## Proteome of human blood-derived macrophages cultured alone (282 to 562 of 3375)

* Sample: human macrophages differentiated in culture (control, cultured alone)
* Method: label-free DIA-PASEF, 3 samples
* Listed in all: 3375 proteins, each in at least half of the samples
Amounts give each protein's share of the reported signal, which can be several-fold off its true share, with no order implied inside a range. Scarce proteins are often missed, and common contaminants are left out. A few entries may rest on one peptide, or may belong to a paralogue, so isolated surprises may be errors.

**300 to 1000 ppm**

| symbol | accession | protein name |
| --- | --- | --- |
| ACAA1 | P09110 | 3-ketoacyl-CoA thiolase, peroxisomal |
| ACADM | P11310 | Medium-chain specific acyl-CoA dehydrogenase, mitochondrial |
| ACADVL | P49748 | Very long-chain specific acyl-CoA dehydrogenase, mitochondrial |
| ACLY | P53396 | ATP-citrate synthase |
| ACOT2/ACOT1 | P49753 | Acyl-coenzyme A thioesterase 2, mitochondrial |
| ACOT9 | Q9Y305 | Acyl-coenzyme A thioesterase 9, mitochondrial |
| ACOX1 | Q15067 | Peroxisomal acyl-coenzyme A oxidase 1 |
| ACP2 | P11117 | Lysosomal acid phosphatase |
| AIFM2 | Q9BRQ8 | Ferroptosis suppressor protein 1 |
| ALDH9A1 | P49189 | 4-trimethylaminobutyraldehyde dehydrogenase |
| AP1S2 | P56377 | AP-1 complex subunit sigma-2 |
| APEX1 | P27695 | DNA repair nuclease/redox regulator APEX1 |
| ARCN1 | P48444 | Coatomer subunit delta |
| ARF4 | P18085 | ADP-ribosylation factor 4 |
| ARHGDIA | P52565 | Rho GDP-dissociation inhibitor 1 |
| ARL8B | Q9NVJ2 | ADP-ribosylation factor-like protein 8B |
| ARPC1B | O15143 | Actin-related protein 2/3 complex subunit 1B |
| ATP5MG | O75964 | ATP synthase F(0) complex subunit g, mitochondrial |
| ATP6AP1 | Q15904 | V-type proton ATPase subunit S1 |
| ATP6V0A1 | Q93050 | V-type proton ATPase 116 kDa subunit a 1 |
| ATP6V1C1 | P21283 | V-type proton ATPase subunit C 1 |
| BCAT1 | P54687 | Branched-chain-amino-acid aminotransferase, cytosolic |
| CAP1 | Q01518 | Adenylyl cyclase-associated protein 1 |
| CAST | P20810 | Calpastatin |
| CAT | P04040 | Catalase |
| CCT2 | P78371 | T-complex protein 1 subunit beta |
| CCT3 | P49368 | T-complex protein 1 subunit gamma |
| CCT7 | Q99832 | T-complex protein 1 subunit eta |
| CD44 | P16070 | CD44 antigen |
| COL4A2 | P08572 | Collagen alpha-2(IV) chain |
| COLGALT1 | Q8NBJ5 | Procollagen galactosyltransferase 1 |
| COPE | O14579 | Coatomer subunit epsilon |
| COPG1 | Q9Y678 | Coatomer subunit gamma-1 |
| CORO1C | Q9ULV4 | Coronin-1C |
| COX5A | P20674 | Cytochrome c oxidase subunit 5A, mitochondrial |
| CPNE3 | O75131 | Copine-3 |
| CPVL | Q9H3G5 | Probable serine carboxypeptidase CPVL |
| CYBA | P13498 | Cytochrome b-245 light chain |
| CYBB | P04839 | NADPH oxidase 2 |
| CYC1 | P08574 | Cytochrome c1, heme protein, mitochondrial |
| CYFIP1 | Q7L576 | Cytoplasmic FMR1-interacting protein 1 |
| DARS1 | P14868 | Aspartate--tRNA ligase, cytoplasmic |
| DCXR | Q7Z4W1 | L-xylulose reductase |
| DDX17 | Q92841 | Probable ATP-dependent RNA helicase DDX17 |
| DDX39A | O00148 | ATP-dependent RNA helicase DDX39A |
| DHCR24 | Q15392 | Delta(24)-sterol reductase |
| DHX9 | Q08211 | ATP-dependent RNA helicase A |
| DLD | P09622 | Dihydrolipoyl dehydrogenase, mitochondrial |
| DLST | P36957 | Dihydrolipoyllysine-residue succinyltransferase component of 2-oxoglutarate dehydrogenase complex, mitochondrial |
| DYNC1H1 | Q14204 | Cytoplasmic dynein 1 heavy chain 1 |
| EBP | Q15125 | 3-beta-hydroxysteroid-Delta(8),Delta(7)-isomerase |
| EEF1D | P29692 | Elongation factor 1-delta |
| EHD4 | Q9H223 | EH domain-containing protein 4 |
| EIF3A | Q14152 | Eukaryotic translation initiation factor 3 subunit A |
| EIF3B | P55884 | Eukaryotic translation initiation factor 3 subunit B |
| EIF3CL/EIF3C | B5ME19 | Eukaryotic translation initiation factor 3 subunit C-like protein |
| EIF3D | O15371 | Eukaryotic translation initiation factor 3 subunit D |
| EIF3K | Q9UBQ5 | Eukaryotic translation initiation factor 3 subunit K |
| EIF4G1 | Q04637 | Eukaryotic translation initiation factor 4 gamma 1 |
| EML4 | Q9HC35 | Echinoderm microtubule-associated protein-like 4 |
| ERAP1 | Q9NZ08 | Endoplasmic reticulum aminopeptidase 1 |
| ERAP2 | Q6P179 | Endoplasmic reticulum aminopeptidase 2 |
| ESYT1 | Q9BSJ8 | Extended synaptotagmin-1 |
| ETFB | P38117 | Electron transfer flavoprotein subunit beta |
| ETHE1 | O95571 | Persulfide dioxygenase ETHE1, mitochondrial |
| FBL | P22087 | rRNA 2'-O-methyltransferase fibrillarin |
| FCER1G | P30273 | High affinity immunoglobulin epsilon receptor subunit gamma |
| FCGR1A | P12314 | High affinity immunoglobulin gamma Fc receptor I |
| FH | P07954 | Fumarate hydratase, mitochondrial |
| FMNL1 | O95466 | Formin-like protein 1 |
| GBA1 | P04062 | Lysosomal acid glucosylceramidase |
| GCLC | P48506 | Glutamate--cysteine ligase catalytic subunit |
| GDI1 | P31150 | Rab GDP dissociation inhibitor alpha |
| GDI2 | P50395 | Rab GDP dissociation inhibitor beta |
| GET3 | O43681 | ATPase GET3 |
| GIMAP5 | Q96F15 | GTPase IMAP family member 5 |
| GK/GK3 | P32189 | Glycerol kinase |
| GNAI3 | P08754 | Guanine nucleotide-binding protein G(i) subunit alpha-3 |
| GNB1 | P62873 | Guanine nucleotide-binding protein G(I)/G(S)/G(T) subunit beta-1 |
| GNB2 | P62879 | Guanine nucleotide-binding protein G(I)/G(S)/G(T) subunit beta-2 |
| GPX1 | P07203 | Glutathione peroxidase 1 |
| GSS | P48637 | Glutathione synthetase |
| GSTK1 | Q9Y2Q3 | Glutathione S-transferase kappa 1 |
| GYG1 | P46976 | Glycogenin-1 |
| H1-4/H1-3/H1-2 | P10412 | Histone H1.4 |
| HADHA | P40939 | Trifunctional enzyme subunit alpha, mitochondrial |
| HEXB | P07686 | Beta-hexosaminidase subunit beta |
| HLA-A | P04439 | HLA class I histocompatibility antigen, A alpha chain |
| HLA-DQB1 | P01920 | HLA class II histocompatibility antigen, DQ beta 1 chain |
| HLA-H | P01893 | Putative HLA class I histocompatibility antigen, alpha chain H |
| HM13 | Q8TCT9 | Signal peptide peptidase |
| HNRNPC | P07910 | Heterogeneous nuclear ribonucleoproteins C1/C2 |
| HNRNPH2 | P55795 | Heterogeneous nuclear ribonucleoprotein H2 |
| HNRNPK | P61978 | Heterogeneous nuclear ribonucleoprotein K |
| HNRNPR | O43390 | Heterogeneous nuclear ribonucleoprotein R |
| HSPA4 | P34932 | Heat shock 70 kDa protein 4 |
| HVCN1 | Q96D96 | Voltage-gated hydrogen channel 1 |
| HYOU1 | Q9Y4L1 | Hypoxia up-regulated protein 1 |
| IDH1 | O75874 | Isocitrate dehydrogenase [NADP] cytoplasmic |
| IFI30 | P13284 | Gamma-interferon-inducible lysosomal thiol reductase |
| IGF2R | P11717 | Cation-independent mannose-6-phosphate receptor |
| IL4I1 | Q96RQ9 | L-amino-acid oxidase |
| ILF3 | Q12906 | Interleukin enhancer-binding factor 3 |
| KYNU | Q16719 | Kynureninase |
| LACTB | P83111 | Serine beta-lactamase-like protein LACTB, mitochondrial |
| LBR | Q14739 | Delta(14)-sterol reductase LBR |
| LGALS9 | O00182 | Galectin-9 |
| LMAN2 | Q12907 | Vesicular integral-membrane protein VIP36 |
| LONP1 | P36776 | Lon protease homolog, mitochondrial |
| LPCAT2 | Q7L5N7 | Lysophosphatidylcholine acyltransferase 2 |
| MACROH2A1 | O75367 | Core histone macro-H2A.1 |
| MAGT1 | Q9H0U3 | Dolichyl-diphosphooligosaccharide--protein glycosyltransferase subunit MAGT1 |
| MAN2B1 | O00754 | Lysosomal alpha-mannosidase |
| MAT2A | P31153 | S-adenosylmethionine synthase isoform type-2 |
| MMP9 | P14780 | Matrix metalloproteinase-9 |
| MOGS | Q13724 | Mannosyl-oligosaccharide glucosidase |
| MTHFD1 | P11586 | C-1-tetrahydrofolate synthase, cytoplasmic |
| MX1 | P20591 | Interferon-induced GTP-binding protein Mx1 |
| MYADM | Q96S97 | Myeloid-associated differentiation marker |
| MYL12B/MYL12A | O14950 | Myosin regulatory light chain 12B |
| MYL6 | P60660 | Myosin light polypeptide 6 |
| NARS1 | O43776 | Asparagine--tRNA ligase, cytoplasmic |
| NCL | P19338 | Nucleolin |
| NDUFA13 | Q9P0J0 | NADH dehydrogenase [ubiquinone] 1 alpha subcomplex subunit 13 |
| NDUFB4 | O95168 | NADH dehydrogenase [ubiquinone] 1 beta subcomplex subunit 4 |
| NDUFS1 | P28331 | NADH-ubiquinone oxidoreductase 75 kDa subunit, mitochondrial |
| NDUFS2 | O75306 | NADH dehydrogenase [ubiquinone] iron-sulfur protein 2, mitochondrial |
| NDUFS3 | O75489 | NADH dehydrogenase [ubiquinone] iron-sulfur protein 3, mitochondrial |
| NPC1 | O15118 | NPC intracellular cholesterol transporter 1 |
| OTUB1 | Q96FW1 | Ubiquitin thioesterase OTUB1 |
| PARK7 | Q99497 | Parkinson disease protein 7 |
| PC | P11498 | Pyruvate carboxylase, mitochondrial |
| PCBP1 | Q15365 | Poly(rC)-binding protein 1 |
| PCBP2 | Q15366 | Poly(rC)-binding protein 2 |
| PDHA1 | P08559 | Pyruvate dehydrogenase E1 component subunit alpha, somatic form, mitochondrial |
| PDIA4 | P13667 | Protein disulfide-isomerase A4 |
| PEPD | P12955 | Xaa-Pro dipeptidase |
| PFKL | P17858 | ATP-dependent 6-phosphofructokinase, liver type |
| PGM2 | Q96G03 | Phosphopentomutase |
| PGRMC1 | O00264 | Membrane-associated progesterone receptor component 1 |
| PGRMC2 | O15173 | Membrane-associated progesterone receptor component 2 |
| PLEK | P08567 | Pleckstrin |
| PLGRKT | Q9HBL7 | Plasminogen receptor (KT) |
| PLOD3 | O60568 | Multifunctional procollagen lysine hydroxylase and glycosyltransferase LH3 |
| PNP | P00491 | Purine nucleoside phosphorylase |
| PPA1 | Q15181 | Inorganic pyrophosphatase |
| PPIB | P23284 | Peptidyl-prolyl cis-trans isomerase B |
| PPP2R1A | P30153 | Serine/threonine-protein phosphatase 2A 65 kDa regulatory subunit A alpha isoform |
| PPT1 | P50897 | Palmitoyl-protein thioesterase 1 |
| PSMB8 | P28062 | Proteasome subunit beta type-8 |
| PSMC1 | P62191 | 26S proteasome regulatory subunit 4 |
| PSMC3 | P17980 | 26S proteasome regulatory subunit 6A |
| PTPN6 | P29350 | Tyrosine-protein phosphatase non-receptor type 6 |
| PTPRE | P23469 | Receptor-type tyrosine-protein phosphatase epsilon |
| PYGB | P11216 | Glycogen phosphorylase, brain form |
| PYGL | P06737 | Glycogen phosphorylase, liver form |
| RAB18 | Q9NP72 | Ras-related protein Rab-18 |
| RAB5B | P61020 | Ras-related protein Rab-5B |
| RAB5C | P51148 | Ras-related protein Rab-5C |
| RAB6A | P20340 | Ras-related protein Rab-6A |
| RARS1 | P54136 | Arginine--tRNA ligase, cytoplasmic |
| RECQL | P46063 | ATP-dependent DNA helicase Q1 |
| RNF213 | Q63HN8 | E3 ubiquitin-protein ligase RNF213 |
| RPL18 | Q07020 | Large ribosomal subunit protein eL18 |
| RPL18A | Q02543 | Large ribosomal subunit protein eL20 |
| RPL26/RPL26L1 | P61254 | Large ribosomal subunit protein uL24 |
| RPL30 | P62888 | Large ribosomal subunit protein eL30 |
| RPL4 | P36578 | Large ribosomal subunit protein uL4 |
| RPL8 | P62917 | Large ribosomal subunit protein uL2 |
| RPN2 | P04844 | Dolichyl-diphosphooligosaccharide--protein glycosyltransferase subunit 2 |
| RPS10 | P46783 | Small ribosomal subunit protein eS10 |
| RPS11 | P62280 | Small ribosomal subunit protein uS17 |
| RPS14 | P62263 | Small ribosomal subunit protein uS11 |
| RPS26 | P62854 | Small ribosomal subunit protein eS26 |
| RPS6 | P62753 | Small ribosomal subunit protein eS6 |
| RRP9 | O43818 | U3 small nucleolar RNA-interacting protein 2 |
| S100A6 | P06703 | Protein S100-A6 |
| S100A8 | P05109 | Protein S100-A8 |
| SACM1L | Q9NTJ5 | Phosphatidylinositol-3-phosphatase SAC1 |
| SAMM50 | Q9Y512 | Sorting and assembly machinery component 50 homolog |
| SDHA | P31040 | Succinate dehydrogenase [ubiquinone] flavoprotein subunit, mitochondrial |
| SEC22B | O75396 | Vesicle-trafficking protein SEC22b |
| SFXN1 | Q9H9B4 | Sideroflexin-1 |
| SLC15A3 | Q8IY34 | Solute carrier family 15 member 3 |
| SLC25A11 | Q02978 | Mitochondrial 2-oxoglutarate/malate carrier protein |
| SLC27A3 | Q5K4L6 | Long-chain fatty acid transport protein 3 |
| SLC3A2 | P08195 | Amino acid transporter heavy chain SLC3A2 |
| SNRPD1 | P62314 | Small nuclear ribonucleoprotein Sm D1 |
| SNX2 | O60749 | Sorting nexin-2 |
| SRSF1 | Q07955 | Serine/arginine-rich splicing factor 1 |
| SRSF2 | Q01130 | Serine/arginine-rich splicing factor 2 |
| SSR4 | P51571 | Translocon-associated protein subunit delta |
| STT3B | Q8TCJ2 | Dolichyl-diphosphooligosaccharide--protein glycosyltransferase subunit STT3B |
| STX7 | O15400 | Syntaxin-7 |
| STXBP2 | Q15833 | Syntaxin-binding protein 2 |
| SYNCRIP | O60506 | Heterogeneous nuclear ribonucleoprotein Q |
| TAGLN2 | P37802 | Transgelin-2 |
| TALDO1 | P37837 | Transaldolase |
| TCIRG1 | Q13488 | V-type proton ATPase 116 kDa subunit a 3 |
| TGM2 | P21980 | Protein-glutamine gamma-glutamyltransferase 2 |
| TM9SF4 | Q92544 | Transmembrane 9 superfamily member 4 |
| TMED10 | P49755 | Transmembrane emp24 domain-containing protein 10 |
| TMEM167A | Q8TBQ9 | Protein kish-A |
| TNFAIP2 | Q03169 | Tumor necrosis factor alpha-induced protein 2 |
| TRPV2 | Q9Y5S1 | Transient receptor potential cation channel subfamily V member 2 |
| TUBA4A | P68366 | Tubulin alpha-4A chain |
| TUBA4B | Q9H853 | Tubulin-like protein alpha-4B |
| TXNRD1 | Q16881 | Thioredoxin reductase 1, cytoplasmic |
| UGGT1 | Q9NYU2 | UDP-glucose:glycoprotein glucosyltransferase 1 |
| UQCRFS1 | P47985 | Cytochrome b-c1 complex subunit Rieske, mitochondrial |
| UQCRQ | O14949 | Cytochrome b-c1 complex subunit 8 |
| USO1 | O60763 | General vesicular transport factor p115 |
| USP5 | P45974 | Ubiquitin carboxyl-terminal hydrolase 5 |
| VCL | P18206 | Vinculin |
| VKORC1 | Q9BQB6 | Vitamin K epoxide reductase complex subunit 1 |
| VPS26A | O75436 | Vacuolar protein sorting-associated protein 26A |
| WDR1 | O75083 | WD repeat-containing protein 1 |
| XRCC6 | P12956 | X-ray repair cross-complementing protein 6 |
| YWHAG | P61981 | 14-3-3 protein gamma |
| YWHAQ | P27348 | 14-3-3 protein theta |
| ZYX | Q15942 | Zyxin |

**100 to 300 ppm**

| gene name | accession | protein name |
| --- | --- | --- |
| ADK | P55263 | Adenosine kinase |
| AK3 | Q9UIJ7 | GTP:AMP phosphotransferase AK3, mitochondrial |
| ALDH3A2 | P51648 | Aldehyde dehydrogenase family 3 member A2 |
| ANP32A | P39687 | Acidic leucine-rich nuclear phosphoprotein 32 family member A |
| AP1B1 | Q10567 | AP-1 complex subunit beta-1 |
| AP2A1 | O95782 | AP-2 complex subunit alpha-1 |
| APOL2 | Q9BQE5 | Apolipoprotein L2 |
| ARPC5 | O15511 | Actin-related protein 2/3 complex subunit 5 |
| ATIC | P31939 | Bifunctional purine biosynthesis protein ATIC |
| ATP5PO | P48047 | ATP synthase peripheral stalk subunit OSCP, mitochondrial |
| BAK1 | Q16611 | Bcl-2 homologous antagonist/killer |
| BLVRB | P30043 | Flavin reductase (NADPH) |
| C1QA | P02745 | Complement C1q subcomponent subunit A |
| CAND1 | Q86VP6 | Cullin-associated NEDD8-dissociated protein 1 |
| CAPNS1 | P04632 | Calpain small subunit 1 |
| CCT6A | P40227 | T-complex protein 1 subunit zeta |
| CYB5R1 | Q9UHQ9 | NADH-cytochrome b5 reductase 1 |
| DDB1 | Q16531 | DNA damage-binding protein 1 |
| DECR1 | Q16698 | 2,4-dienoyl-CoA reductase [(3E)-enoyl-CoA-producing], mitochondrial |
| DHX15 | O43143 | ATP-dependent RNA helicase DHX15 |
| DPP3 | Q9NY33 | Dipeptidyl peptidase 3 |
| EIF2S1 | P05198 | Eukaryotic translation initiation factor 2 subunit 1 |
| EIF2S2 | P20042 | Eukaryotic translation initiation factor 2 subunit 2 |
| GALM | Q96C23 | Galactose mutarotase |
| GFM1 | Q96RP9 | Elongation factor G, mitochondrial |
| GSTP1 | P09211 | Glutathione S-transferase P |
| HARS1 | P12081 | Histidine--tRNA ligase, cytoplasmic |
| HEXA | P06865 | Beta-hexosaminidase subunit alpha |
| HPRT1 | P00492 | Hypoxanthine-guanine phosphoribosyltransferase |
| HSPB1 | P04792 | Heat shock protein beta-1 |
| IARS1 | P41252 | Isoleucine--tRNA ligase, cytoplasmic |
| LAMA2 | P24043 | Laminin subunit alpha-2 |
| ME1 | P48163 | NADP-dependent malic enzyme |
| MGST2 | Q99735 | Microsomal glutathione S-transferase 2 |
| MMP14 | P50281 | Matrix metalloproteinase-14 |
| NDUFA9 | Q16795 | NADH dehydrogenase [ubiquinone] 1 alpha subcomplex subunit 9, mitochondrial |
| NPEPPS | P55786 | Puromycin-sensitive aminopeptidase |
| NPM1 | P06748 | Nucleophosmin |
| OSTF1 | Q92882 | Osteoclast-stimulating factor 1 |
| P2RX4 | Q99571 | P2X purinoceptor 4 |
| PCNA | P12004 | Proliferating cell nuclear antigen |
| PPP1CA | P62136 | Serine/threonine-protein phosphatase PP1-alpha catalytic subunit |
| PPP2CA | P67775 | Serine/threonine-protein phosphatase 2A catalytic subunit alpha isoform |
| PRKDC | P78527 | DNA-dependent protein kinase catalytic subunit |
| PSMA7 | O14818 | Proteasome subunit alpha type-7 |
| PSMD6 | Q15008 | 26S proteasome non-ATPase regulatory subunit 6 |
| RPL27 | P61353 | Large ribosomal subunit protein eL27 |
| RPL27A | P46776 | Large ribosomal subunit protein uL15 |
| RPL5 | P46777 | Large ribosomal subunit protein uL18 |
| RPLP0 | P05388 | Large ribosomal subunit protein uL10 |
| RPS15A | P62244 | Small ribosomal subunit protein uS8 |
| RPS16 | P62249 | Small ribosomal subunit protein uS9 |
| RPS3A | P61247 | Small ribosomal subunit protein eS1 |
| RPS8 | P62241 | Small ribosomal subunit protein eS8 |
| SLC35A4 | L0R6Q1 | SLC35A4 upstream open reading frame protein |
| STK10 | O94804 | Serine/threonine-protein kinase 10 |
| TBXAS1 | P24557 | Thromboxane-A synthase |
| TM9SF3 | Q9HD45 | Transmembrane 9 superfamily member 3 |
| UPP1 | Q16831 | Uridine phosphorylase 1 |
| USP17L3/USP17L5/USP17L15/… | A6NCW0 | Ubiquitin carboxyl-terminal hydrolase 17-like protein 3 |